# CYP7B1 (Cytochrome P450 family 7 subfamily B member 1) in Sus scrofa

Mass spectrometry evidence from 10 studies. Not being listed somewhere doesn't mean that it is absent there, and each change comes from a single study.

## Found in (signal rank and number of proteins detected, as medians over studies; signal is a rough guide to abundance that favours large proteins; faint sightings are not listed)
- lung; no. 1200 of 6100 (1 study)
- liver; no. 1200 of 3700 (2 studies, 710 to 1600)
- lung; no. 1400 of 4600 (1 study)
- lung lower lobe; no. 1800 of 3200 (1 study)
- lung upper lobe; no. 1700 of 2900 (1 study)
- pituitary gland; no. 2600 of 6400 (1 study)
- anterior pituitary cells; no. 2700 of 6400 (1 study)
- kidney; no. 2100 of 3300 (1 study)
- proximal colon; no. 2300 of 3500 (1 study)

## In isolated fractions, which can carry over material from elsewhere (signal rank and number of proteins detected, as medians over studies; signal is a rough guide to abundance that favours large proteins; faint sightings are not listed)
- liver, microsomes; no. 310 of 1800 (1 study)